**Compounds identified in dry pu'er tea leaves (Camellia sinensis)**

Pu'er is a tea from Yunnan made from large-leaf Camellia sinensis. It is often aged or microbially fermented after processing, which changes its polyphenol composition. Dry, unbrewed pu'er leaves were extracted in ethanol and analysed by reversed-phase LC-MS/MS in positive ion mode, with compounds named by spectral library matching and brands pooled.

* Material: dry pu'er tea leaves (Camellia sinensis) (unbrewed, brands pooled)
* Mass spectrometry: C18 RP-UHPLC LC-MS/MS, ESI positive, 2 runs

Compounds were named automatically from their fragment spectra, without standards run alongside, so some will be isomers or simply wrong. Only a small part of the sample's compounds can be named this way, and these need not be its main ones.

* Adenine	seen in 2 of 2 runs
* Epigallocatechin	seen in 2 of 2 runs
* Guanine	seen in 2 of 2 runs
* Theobromine	seen in 2 of 2 runs
* Afzelechin	seen in 1 of 2 runs

Matches include theobromine, the purine bases adenine and guanine, and the flavan-3-ols epigallocatechin and afzelechin. Fermentation by microbes during pu'er production may add compounds of microbial origin to the leaf material.